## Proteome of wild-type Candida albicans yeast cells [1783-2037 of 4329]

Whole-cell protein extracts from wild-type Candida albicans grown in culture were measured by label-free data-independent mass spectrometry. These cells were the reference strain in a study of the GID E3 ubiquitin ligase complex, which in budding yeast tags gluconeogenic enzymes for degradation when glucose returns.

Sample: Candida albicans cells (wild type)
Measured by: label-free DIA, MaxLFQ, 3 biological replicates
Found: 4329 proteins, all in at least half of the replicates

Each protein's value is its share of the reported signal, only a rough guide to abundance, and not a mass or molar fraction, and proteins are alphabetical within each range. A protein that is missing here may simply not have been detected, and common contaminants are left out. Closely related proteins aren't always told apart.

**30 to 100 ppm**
gene	description
AAH1	Adenine deaminase
ACS1	Acetyl-coenzyme A synthetase
ADH2	Alcohol dehydrogenase 2
ALG2	Alpha-1,3/1,6-mannosyltransferase ALG2
APE3	Peptide hydrolase
APL4	AP-1 complex subunit gamma
APR1	Aspartate protease
ARC18	Actin-related protein 2/3 complex subunit 3
ARG8	Acetylornithine aminotransferase, mitochondrial
ARP8	Arp8p
BBC1	Bbc1p
BBP	Branchpoint-bridging protein
BEM2	Bem2p
BMT1	Beta-mannosyltransferase 1
BUB3	Bub3p
BUD23	18S rRNA (Guanine1575-N7)-methyltransferase
CAALFM_C100330CA	CCR4-NOT core subunit
CAALFM_C100520WA	Phosphoglycerate mutase
CAALFM_C101090CA	Small ribosomal subunit protein mS33
CAALFM_C102040CA	Ubiquitin-specific protease
CAALFM_C102300WA	Prefolding complex chaperone subunit
CAALFM_C102320CA	Bifunctional fructose-2,6-bisphosphate 2-phosphatase/6-phosphofructo-2-kinase
CAALFM_C102780WA	Carboxymethylenebutenolidase
CAALFM_C103690WA	PDZ GRASP-type domain-containing protein
CAALFM_C103830CA	Exosome non-catalytic core subunit
CAALFM_C104490WA	Tetratricopeptide SHNi-TPR domain-containing protein
CAALFM_C105230WA	DNA-directed RNA polymerase subunit
CAALFM_C106660WA	Interferon-related developmental regulator N-terminal domain-containing protein
CAALFM_C107090CA	RNA exonuclease 3
CAALFM_C107390WA	UBX domain-containing protein
CAALFM_C107780WA	Uncharacterized protein
CAALFM_C108680CA	Calcium-binding protein NCS-1
CAALFM_C109520CA	Uncharacterized protein
CAALFM_C110890CA	Uncharacterized protein
CAALFM_C111150WA	26S proteasome regulatory subunit
CAALFM_C111760CA	MICOS complex subunit
CAALFM_C112570CA	Elongator complex protein 4
CAALFM_C112640WA	Uncharacterized protein
CAALFM_C113370WA	Uncharacterized protein
CAALFM_C114060WA	17-beta-hydroxysteroid dehydrogenase-like protein
CAALFM_C200410CA	RNA helicase
CAALFM_C202870WA	Trafficking protein particle complex subunit BET3
CAALFM_C203020CA	Skg3/CAF120-like PH-like domain-containing protein
CAALFM_C203550CA	MIF4G domain-containing protein
CAALFM_C203830WA	Diphthine--ammonia ligase
CAALFM_C204160WA	Transcriptional regulatory protein
CAALFM_C204850CA	SH3 domain-containing protein
CAALFM_C205480CA	Cx9C motif-containing protein 4, mitochondrial
CAALFM_C206890CA	NADP-dependent oxidoreductase domain-containing protein
CAALFM_C207650CA	AB hydrolase-1 domain-containing protein
CAALFM_C208630CA	RNA polymerase II-associated protein 1
CAALFM_C209050CA	Uncharacterized protein
CAALFM_C300420WA	ribonuclease Z
CAALFM_C300620CA	Mitochondrial protein PET191
CAALFM_C301690WA	Regulator of phospholipase D SRF1
CAALFM_C304620CA	Uncharacterized protein
CAALFM_C304970CA	RING-type E3 ubiquitin transferase
CAALFM_C305900WA	Cationic amino acid transporter
CAALFM_C307490WA	Phosphoribomutase
CAALFM_C307600WA	WKF domain-containing protein
CAALFM_C307940WA	Altered inheritance of mitochondria protein 18, mitochondrial
CAALFM_C400390WA	Chromatin-binding transcription coactivator
CAALFM_C400700CA	4-nitrophenylphosphatase
CAALFM_C401020CA	PIN domain-containing protein
CAALFM_C401460CA	Thioredoxin-like fold domain-containing protein
CAALFM_C402860WA	Glc8p
CAALFM_C402880CA	Ribosome maturation protein SDO1
CAALFM_C403040WA	DNA-directed RNA polymerases I, II, and III subunit RPABC5
CAALFM_C403780CA	RNA methyltransferase
CAALFM_C403930CA	Signal recognition particle subunit SRP14
CAALFM_C405180CA	Nucleocytoplasmic transporter
CAALFM_C405390WA	Glyoxylate reductase
CAALFM_C405630WA	DNA-directed RNA polymerase II subunit RPB3
CAALFM_C405650WA	Protein FAF1
CAALFM_C500100CA	Transmembrane protein
CAALFM_C500750CA	Tyrosine specific protein phosphatases domain-containing protein
CAALFM_C501000CA	Uncharacterized protein
CAALFM_C501980CA	EF-hand domain-containing protein
CAALFM_C502590CA	Uncharacterized protein
CAALFM_C502620CA	Zinc finger PHD-type domain-containing protein
CAALFM_C504290CA	Uncharacterized protein
CAALFM_C504990WA	DNA-directed RNA polymerase III subunit RPC9
CAALFM_C601050WA	Tyrosine--tRNA ligase
CAALFM_C601220CA	SIR4-interacting protein SIF2
CAALFM_C602430WA	WAC domain-containing protein
CAALFM_C602800WA	L-methionine (R)-S-oxide reductase
CAALFM_C602930WA	Inner nuclear membrane protein SRC1
CAALFM_C604060WA	E3 ubiquitin-protein ligase listerin
CAALFM_C604650WA	Vacuolar membrane protease
CAALFM_C701660CA	Protein transport protein SEC23
CAALFM_C702660CA	Uncharacterized protein
CAALFM_C703860WA	Proteinase B
CAALFM_C703990CA	tRNA acetyltransferase
CAALFM_CR00460CA	U3 small nucleolar ribonucleoprotein protein IMP3
CAALFM_CR01170WA	HECT-type E3 ubiquitin transferase
CAALFM_CR01820WA	Ribosome quality control complex subunit 2
CAALFM_CR02390WA	Protein phosphatase regulator
CAALFM_CR03160WA	tRNA wybutosine-synthesizing protein 3
CAALFM_CR03400WA	isoleucine--tRNA ligase
CAALFM_CR03470WA	Uncharacterized protein
CAALFM_CR03520CA	Uncharacterized protein
CAALFM_CR03870WA	DUF4536 domain-containing protein
CAALFM_CR04020CA	Centrin
CAALFM_CR06770CA	N-acetyltransferase domain-containing protein
CAALFM_CR07370WA	MICOS complex subunit MIC12
CAALFM_CR07660CA	Signal recognition particle receptor subunit beta
CAALFM_CR08000CA	Aminotransferase class I/classII large domain-containing protein
CAALFM_CR08290WA	Arf-GAP domain-containing protein
CAALFM_CR08500WA	Wings apart-like protein C-terminal domain-containing protein
CAALFM_CR08550WA	fructose-2,6-bisphosphate 2-phosphatase
CAALFM_CR08900CA	Cleavage polyadenylation factor subunit
CAALFM_CR10170CA	asparaginase
CAALFM_CR10730CA	CID domain-containing protein
CAF16	ATP-binding cassette family ATPase
CAS1	DNA helicase
CDC123	Translation initiation factor eIF2 assembly protein
CDC4	SCF ubiquitin ligase complex subunit
CDS1	Phosphatidate cytidylyltransferase
CGT1	mRNA-capping enzyme subunit alpha
COX15	Cox15p
CPA2	Carbamoyl phosphate synthase arginine-specific large chain
CRC1	Mitochondrial thiamine pyrophosphate carrier 1
CRG1	Crg1p
CRN1	Coronin
CTM1	Cytochrome c lysine N-methyltransferase
DAD1	DASH complex subunit DAD1
DBP7	ATP-dependent RNA helicase DBP7
DCP2	Decapping enzyme complex catalytic subunit
DOP1	Uncharacterized protein
DOS2	Dos2p
DOT5	thioredoxin-dependent peroxiredoxin
EBP1	Probable NADPH dehydrogenase
ECM1	Ecm1p
ECM25	Ecm25p
ECS3	Ubiquitin fusion degradation protein 1
ERG27	3-keto-steroid reductase ERG27
FGR34	Fgr34p
FOX3	acetyl-CoA C-acyltransferase
FRP3	Ammonium permease
FZO1	Mitofusin
GAL10	Bifunctional protein GAL10
GET2	Golgi to ER traffic protein 2
GGA2	Phosphatidylinositol 4-phosphate-binding protein
GLC3	1,4-alpha-glucan-branching enzyme
GLO1	Lactoylglutathione lyase
GPI7	GPI ethanolamine phosphate transferase 2
GUF1	Translation factor GUF1, mitochondrial
HAL3	Phosphopantothenoylcysteine decarboxylase complex subunit
HFL2	Negative cofactor 2 transcription regulator complex subunit
HMX1	Hmx1p
HRT1	SCF ubiquitin ligase complex subunit
ICL1	Isocitrate lyase
IFU5	Ifu5p
IPK2	Kinase
ISN1	IMP-specific 5'-nucleotidase 1
JIP5	WD repeat-containing protein JIP5
KIS1	Kis1p
KRE9	Kre9p
LCB2	serine C-palmitoyltransferase
LCL2	Long chronological lifespan protein 2
LEU4	2-isopropylmalate synthase
LMO1	Lmo1p
LRG1	Lrg1p
LTV1	Ltv1p
MAE1	malate dehydrogenase (oxaloacetate-decarboxylating)
MAS1	mitochondrial processing peptidase
MCU1	Mcu1p
MDH1-3	Malate dehydrogenase
MDL2	Mdl2p
MED1	Mediator of RNA polymerase II transcription subunit 1
MED14	Mediator of RNA polymerase II transcription subunit 14
MEF2	Ribosome-releasing factor 2, mitochondrial
MNN10	Alpha-1,6-mannosyltransferase
MNS1	alpha-1,2-Mannosidase
MSF1	Phenylalanine--tRNA ligase, mitochondrial
MSK1	Lysyl-tRNA synthetase
MSN5	Karyopherin
MSU1	Msu1p
MUD2	RRM domain-containing protein
NDC80	Probable kinetochore protein NDC80
NOT3	General negative regulator of transcription subunit 3
NOT4	CCR4-NOT core ubiquitin-protein ligase subunit
NPL6	Npl6p
NPR1	non-specific serine/threonine protein kinase
NUP159	FG-nucleoporin
NUP84	Nuclear pore complex protein
NUP85	Nuclear pore complex protein Nup85
NUT2	Mediator of RNA polymerase II transcription subunit 10
OCT1	Mitochondrial intermediate peptidase
OLE2	Acyl-CoA desaturase
OSH2	Oxysterol-binding protein related protein
OSH3	Oxysterol-binding protein related protein
PAN1	Actin cytoskeleton-regulatory complex protein PAN1
PAN6	Pantoate--beta-alanine ligase
PCD1	8-oxo-dGTP diphosphatase
PEP8	Retromer subunit
PET127	Pet127p
PMT4	Dolichyl-phosphate-mannose--protein mannosyltransferase 4
PNP1	Purine nucleoside phosphorylase
PPM1	Leucine carboxyl methyltransferase 1
PRP46	Pre-mRNA-splicing factor PRP46
PST2	NAD(P)H quinone oxidoreductase PST2
PTP1	protein-tyrosine-phosphatase
PWP2	SnoRNA-binding rRNA-processing protein
QCR6	Cytochrome b-c1 complex subunit 6, mitochondrial
RAD7	UV-damaged DNA-binding protein
RAT1	5'-3' exoribonuclease 2
RBT1	Cell wall protein RBT1
REG1	Protein phosphatase regulator
RFC5	Replication factor C subunit 5
RGD3	Rgd3p
RIM111	Protein kinase domain-containing protein
RIX7	AAA family ATPase
ROM2	Rho family guanine nucleotide exchange factor
RPB4	DNA-directed RNA polymerase II subunit
RPC19	DNA-directed RNA polymerase core subunit
RPC31	DNA-directed RNA polymerase III subunit
RPC53	DNA-directed RNA polymerase III subunit
RPN10	Proteasome regulatory particle base subunit
RRN3	rDNA-binding RNA polymerase I transcriptional factor
RRP36	rRNA biogenesis protein RRP36
RRT14	Regulator of rDNA transcription 14
RSC9	RFX-type winged-helix domain-containing protein
RTF1	Rtf1p
RTT106	Histone chaperone RTT106
SEC8	Exocyst complex component Sec8
SET2	Histone-lysine N-methyltransferase, H3 lysine-36 specific
SET5	Histone-lysine N-methyltransferase SET5
SGD1	Sgd1p
SIN4	Mediator of RNA polymerase II transcription subunit 16
SKO1	Transcriptional regulator SKO1
SLA1	Actin cytoskeleton-regulatory complex protein SLA1
SMD2	Small nuclear ribonucleoprotein Sm D2
SMP2	Phosphatidate phosphatase
SNF7	Vacuolar-sorting protein SNF7
SNQ2	ATP-binding cassette transporter
SOD2	Superoxide dismutase
STU1	Protein STU1
SUA71	Transcription initiation factor IIB
SUI1	Translation initiation factor eIF1
TAC1	Transcription factor TAC1
TAF12L	TBP-associated factor 12
THG1	tRNA(His) guanylyltransferase
TLO9	Tlo9p
TOP1	DNA topoisomerase I
TOP2	DNA topoisomerase 2
TOR1	Serine/threonine-protein kinase TOR
TRI1	Uncharacterized protein
TRM1	tRNA (guanine(26)-N(2))-dimethyltransferase
TRM61	tRNA (adenine(58)-N(1))-methyltransferase catalytic subunit TRM61
TRM8	tRNA (guanine-N(7)-)-methyltransferase
TYE7	Carbohydrate metabolism regulator TYE7
USO6	Uso6p
UTR4	Enolase-phosphatase E1
VPS21	Rab family GTPase